## Vacuolar protein sorting-associated protein 33A (VPS33A), Bos taurus [A0A3Q1MEL9]

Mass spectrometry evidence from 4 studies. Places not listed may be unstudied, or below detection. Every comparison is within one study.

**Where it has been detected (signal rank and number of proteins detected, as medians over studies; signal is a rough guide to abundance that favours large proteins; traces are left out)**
- kidney  #2300 of 5200 (1 study)
- arcuate nucleus  #2700 of 4300 (1 study)
- anterior pituitary  #2600 of 3800 (1 study)
- myoblasts  #3200 of 4800 (1 study)